Mytilus galloprovincialis MGAL_10B080209 (Mesencephalic astrocyte-derived neurotrophic factor homolog)

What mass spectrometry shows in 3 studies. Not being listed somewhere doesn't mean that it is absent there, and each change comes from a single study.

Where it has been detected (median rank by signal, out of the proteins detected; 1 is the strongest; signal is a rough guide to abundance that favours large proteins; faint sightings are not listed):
  oocytes [#230 of 2700 (1 study)]
  gill [#340 of 3600 (1 study)]
  hemocytes [#250 of 1100 (1 study)]